## Os05g0564400 (Os05g0564400 protein), Oryza sativa [Q6AUF8]

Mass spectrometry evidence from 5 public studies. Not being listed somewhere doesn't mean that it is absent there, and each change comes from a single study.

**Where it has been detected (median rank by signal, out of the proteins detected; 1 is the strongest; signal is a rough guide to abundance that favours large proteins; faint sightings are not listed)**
  seed; rank 190 of 6000 (1 study)
  leaf; rank 900 of 7500 (3 studies, 140 to 2200)
  shoot (Oryza sativa with Rhizoctonia solani); rank 2600 of 4300 (1 study)
  seedling; rank 2600 of 4200 (1 study)
  shoot; rank 2700 of 4300 (1 study)